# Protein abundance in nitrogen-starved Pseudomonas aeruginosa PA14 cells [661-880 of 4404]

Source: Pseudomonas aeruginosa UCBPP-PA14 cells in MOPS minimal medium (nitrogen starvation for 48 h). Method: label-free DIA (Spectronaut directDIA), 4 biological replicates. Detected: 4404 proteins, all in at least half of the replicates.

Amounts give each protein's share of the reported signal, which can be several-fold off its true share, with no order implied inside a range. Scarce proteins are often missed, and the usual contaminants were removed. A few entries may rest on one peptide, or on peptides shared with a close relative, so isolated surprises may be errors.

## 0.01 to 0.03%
• acdA Putative acyl-CoA dehydrogenase
• adi Putative Orn/Arg/Lys decarboxylase
• aguA Agmatine deiminase
• algU RNA polymerase sigma factor
• algW Probable periplasmic serine endoprotease DegP-like
• amn AMP nucleosidase
• amtB Ammonium transporter
• aotP Arginine/ornithine transport protein AotP
• argB Acetylglutamate kinase
• argC N-acetyl-gamma-glutamyl-phosphate reductase
• aroC Chorismate synthase
• asnB Putative asparagine synthetase, glutamine-hydrolyzing
• astB N-succinylarginine dihydrolase
• astE Succinylglutamate desuccinylase
• bioA Putative pyridoxal-dependent aminotransferase
• cbrB Two-component response regulator CbrB
• cheY Two-component response regulator CheY
• cheZ Protein phosphatase CheZ
• coaD Phosphopantetheine adenylyltransferase
• crc Exodeoxyribonuclease III
• csy1 CRISPR-associated protein Csy1
• cysE Serine O-acetyltransferase
• cysN Multifunctional fusion protein
• dbpA RNA helicase DbpA
• dgt Probable deoxyguanosinetriphosphate triphosphohydrolase
• dnaA Chromosomal replication initiator protein DnaA
• dsbG Thiol:disulfide interchange protein
• dxs 1-deoxy-D-xylulose-5-phosphate synthase
• erfK Putative ErfK/YbiS/YcfS/YnhG family protein
• fabA 3-hydroxydecanoyl-[acyl-carrier-protein] dehydratase
• fabF1 3-oxoacyl-[acyl-carrier-protein] synthase 2
• fadD2 Long-chain-fatty-acid--CoA ligase
• fecA Fe(III) dicitrate transport protein FecA
• ffh Signal recognition particle protein
• fliA RNA polymerase sigma factor FliA
• fliD Flagellar hook-associated protein 2
• fmt Methionyl-tRNA formyltransferase
• folE2 GTP cyclohydrolase 1
• fpr Ferredoxin--NADP reductase
• gapB Putative glyceraldehyde-3-phosphate dehydrogenase
• gcdH Glutaryl-CoA dehydrogenase
• gcvT1 Aminomethyltransferase
• glgB 1,4-alpha-glucan branching enzyme GlgB
• glmM Phosphoglucosamine mutase
• glmU Bifunctional protein GlmU
• gloA3 Lactoylglutathione lyase
• glpK Glycerol kinase
• gltJ Putative permease of ABC transporter
• glyQ Glycine--tRNA ligase alpha subunit
• gpsA Glycerol-3-phosphate dehydrogenase [NAD(P)+]
• helX Probable thioredoxin
• hisB Imidazoleglycerol-phosphate dehydratase
• hisD Histidinol dehydrogenase
• hscA Chaperone protein HscA homolog
• hutU Urocanate hydratase
• idh Isocitrate dehydrogenase
• ilvI Acetolactate synthase
• iscU Iron-sulfur cluster assembly scaffold protein IscU
• ispG 4-hydroxy-3-methylbut-2-en-1-yl diphosphate synthase (flavodoxin)
• katE Catalase
• leuC 3-isopropylmalate dehydratase large subunit
• lpxC UDP-3-O-acyl-N-acetylglucosamine deacetylase
• lysA Diaminopimelate decarboxylase
• metZ O-succinylhomoserine sulfhydrylase
• mexH RND efflux membrane fusion protein
• mocA Putative oxidoreductase
• moxR Putative MoxR-like ATPase
• mqoA Probable malate:quinone oxidoreductase
• mtnD Acireductone dioxygenase
• mucA Anti-sigma factor MucA
• murC UDP-N-acetylmuramate--L-alanine ligase
• murD UDP-N-acetylmuramoylalanine--D-glutamate ligase
• murE UDP-N-acetylmuramoyl-L-alanyl-D-glutamate--2,6-diaminopimelate ligase
• murF UDP-N-acetylmuramoyl-tripeptide--D-alanyl-D-alanine ligase
• murG UDP-N-acetylglucosamine--N-acetylmuramyl-(pentapeptide) pyrophosphoryl-undecaprenol N-acetylglucosamine transferase
• nasS Nitrate-binding protein NasS
• ndh NADH dehydrogenase
• nfuA Fe/S biogenesis protein NfuA
• nqrA Na(+)-translocating NADH-quinone reductase subunit A
• nuoI NADH-quinone oxidoreductase subunit I
• orfL Putative group 1 glycosyl transferase
• PA14_00670 DUF1993 domain-containing protein
• PA14_00820 Gly-zipper_Omp domain-containing protein
• PA14_01030 Type VI secretion system tube protein Hcp
• PA14_01390 Putative Sco1/SenC family protein
• PA14_02270 Putative chemotaxis transducer
• PA14_02450 Putative NAD(P) transhydrogenase, subunit alpha part 1
• PA14_02910 Putative transcriptional regulator, IclR family
• PA14_03265 DUF4194 domain-containing protein
• PA14_04140 Putative oxidoreductase, FAD-binding
• PA14_05860 Putative long-chain acyl-CoA thioester hydrolase family protein
• PA14_05890 Putative stomatin-like transmembrane protein
• PA14_06130 Virginiamycin B lyase
• PA14_06310 Glycine cleavage system transcriptional repressor
• PA14_10040 Amidase family protein
• PA14_10770 Histidine kinase
• PA14_11650 FecR domain-containing protein
• PA14_12450 Possible acyl-CoA dehydrogenase
• PA14_13580 Putative ABC-type proline/glycine betaine transpor
• PA14_15580 Possible Type II restriction enzyme, methylase subunit
• PA14_16150 Putative phage shock protein
• PA14_16580 Flavohemoglobin expression-modulating QEGLA motif protein
• PA14_19360 Putative acetyltransferase, GNAT family
• PA14_20860 Putative Tfp pilus assembly protein FimV
• PA14_22660 ABC-type transporter, periplasmic component
• PA14_24610 Putative hydrolase
• PA14_24740 Uncharacterized protein
• PA14_24940 Putative oxidase
• PA14_26560 Putative outer membrane protein
• PA14_28490 Putative membrane protein
• PA14_29130 Putative ATPase, AAA family
• PA14_30990 Transmembrane anchor protein
• PA14_31010 Putative cation efflux system protein
• PA14_31390 RcnB family protein
• PA14_32420 Putative Zn-dependent oxidoreductase
• PA14_33420 Putative hydrolase
• PA14_34460 Putative alkylhydroperoxidase
• PA14_34840 Putative non-ribosomal peptide synthetase
• PA14_36520 Hemerythrin domain-containing protein
• PA14_36550 Biotin carboxylase
• PA14_38370 DUF3203 family protein
• PA14_40430 Putative O-Methyltransferase
• PA14_40980 Putative Enoyl-CoA hydratase
• PA14_41690 Zn_protease domain-containing protein
• PA14_42670 Putative membrane protein
• PA14_43530 Putative glutathione S-transferase
• PA14_44780 Putative transcriptional regulator
• PA14_46750 Exo-alpha-sialidase
• PA14_47490 Putative enzyme
• PA14_49030 AAA_31 domain-containing protein
• PA14_49330 DLH domain-containing protein
• PA14_50500 Acetyl-CoA carboxylase alpha subunit
• PA14_50630 Lipoprotein
• PA14_53230 Probable oxidoreductase
• PA14_53820 N-acetylmuramoyl-L-alanine amidase domain-containing protein
• PA14_53970 Aconitate hydratase
• PA14_54490 HDOD domain-containing protein
• PA14_56220 Putative universal stress protein
• PA14_56730 Sacchrp_dh_NADP domain-containing protein
• PA14_57110 Putative mechanosensitive ion channel family protein
• PA14_57930 Lipopolysaccharide export system ATP-binding protein LptB
• PA14_57950 Putative ribosomal subunit interface protein
• PA14_57970 Nucleotide-binding protein PA14_57970
• PA14_58080 Putative carbon-nitrogen hydrolase
• PA14_58250 Putative membrane protein
• PA14_58300 Putative DNA-binding response regulator
• PA14_58380 Putative transcriptional regulator
• PA14_58650 Putative methyl-accepting chemotaxis protein
• PA14_61590 Putative sugar nucleotide epimerase
• PA14_62390 Putative metal-binding protein
• PA14_62420 Putative zinc metallopeptidase
• PA14_64840 Putative oxidoreductase
• PA14_64930 Putative ADP-ribose pyrophosphatase
• PA14_65720 Putative lipoprotein
• PA14_66160 Putative glycosyl transferase
• PA14_66580 Putative Type II secretory pathway protein
• PA14_66690 Putative protease
• PA14_67460 Putative lipoprotein
• PA14_68000 Probable Fe(2+)-trafficking protein
• PA14_71570 Putative glucose-6-phosphate 1-epimerase
• PA14_72360 Inhibitor of vertebrate lysozyme
• PA14_72540 Vitamin B12-dependent ribonucleotide reductase
• PA14_72840 Putative short chain dehydrogenase
• panB2 3-methyl-2-oxobutanoate hydroxymethyltransferase 2
• panE 2-dehydropantoate 2-reductase
• parC DNA topoisomerase 4 subunit A
• parE DNA topoisomerase 4 subunit B
• pchI Putative ATP-binding component of ABC transporter
• pctB Chemotactic transducer PctB
• pctC Chemotactic transducer PctC
• pgl 6-phosphogluconolactonase
• pheA Bifunctional chorismate mutase/prephenate dehydratase
• pheC Cyclohexadienyl dehydratase
• phuT Putative periplasmic binding protein
• pilM Type 4 fimbrial biogenesis protein PilM
• pilY1 Type IV pilus biogenesis factor PilY1
• potA Spermidine/putrescine import ATP-binding protein PotA
• ppc Phosphoenolpyruvate carboxylase
• ppiA Peptidyl-prolyl cis-trans isomerase
• ppnP Pyrimidine/purine nucleoside phosphorylase
• prlC Oligopeptidase A
• proA Gamma-glutamyl phosphate reductase
• proC Pyrroline-5-carboxylate reductase
• prpB 2-methylisocitrate lyase
• psd Phosphatidylserine decarboxylase proenzyme
• psiF Putative phosphate starvation-inducible protein
• ptsN Nitrogen regulatory IIA protein
• purD Phosphoribosylamine--glycine ligase
• purK N5-carboxyaminoimidazole ribonucleotide synthase
• purT Formate-dependent phosphoribosylglycinamide formyltransferase
• pyrD Dihydroorotate dehydrogenase (quinone)
• pyrE Orotate phosphoribosyltransferase
• rbsB Binding protein component of ABC ribose transporter
• rhlB ATP-dependent RNA helicase RhlB
• rmf Ribosome modulation factor
• rpiA Ribose-5-phosphate isomerase A
• rpmD Large ribosomal subunit protein uL30
• rpmE Large ribosomal subunit protein bL31
• rpmF Large ribosomal subunit protein bL32
• rpmG 50S ribosomal protein L33
• sdhD Succinate dehydrogenase hydrophobic membrane anchor subunit
• secG Protein-export membrane protein SecG
• secY Protein translocase subunit SecY
• sndH L-sorbosone dehydrogenase
• spuB Glutamine synthetase
• thrC Threonine synthase
• tpiA Triosephosphate isomerase
• treA Periplasmic trehalase
• trpS Tryptophan--tRNA ligase
• ubiB Probable protein kinase UbiB
• ugpQ Putative phosphodiesterase
• upp Uracil phosphoribosyltransferase
• vfr Cyclic AMP receptor-like protein
• waaF Heptosyltransferase II
• yadF Carbonic anhydrase
• yfcG Probable glutathione S-transferase
• yhdW Putative amino-acid ABC transporter binding protei
• yidC Membrane protein insertase YidC
• yieF Putative oxidoreductase
• zwf Glucose-6-phosphate 1-dehydrogenase